== PF3D7_0513800, Ras-related protein Rab-1A, Plasmodium falciparum ==

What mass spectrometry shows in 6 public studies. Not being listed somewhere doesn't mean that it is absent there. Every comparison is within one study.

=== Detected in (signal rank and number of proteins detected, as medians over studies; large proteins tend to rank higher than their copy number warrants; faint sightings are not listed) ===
gametocytes — no. 360 of 4300 (1 study)
stage V gametocytes — no. 330 of 2300 (1 study)
cultured cells — no. 800 of 3800 (2 studies, 770 to 820)
asexual blood stage (Plasmodium falciparum with Homo sapiens) — no. 1300 of 5900 (1 study)
cultured cells (Plasmodium falciparum with Homo sapiens) — no. 900 of 2500 (1 study)

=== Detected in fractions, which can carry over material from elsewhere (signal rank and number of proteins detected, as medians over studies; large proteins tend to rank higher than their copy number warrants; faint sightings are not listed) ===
gametocytes, 25-35% sucrose fraction — no. 120 of 1600 (1 study)
gametocytes, 35-45% sucrose fraction — no. 210 of 1700 (1 study)
gametocytes, 45-60% sucrose fraction — no. 290 of 1700 (1 study)